LOC123143036 – Acetyltransferase component of pyruvate dehydrogenase complex in Triticum aestivum

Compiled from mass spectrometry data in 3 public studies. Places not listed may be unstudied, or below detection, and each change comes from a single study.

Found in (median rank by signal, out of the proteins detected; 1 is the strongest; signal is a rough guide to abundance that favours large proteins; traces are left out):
* root; no. 530 of 6100 (1 study)
* leaf; no. 470 of 4100 (1 study)
* yeast bread (Triticum aestivum with Saccharomyces cerevisiae); no. 570 of 1400 (1 study)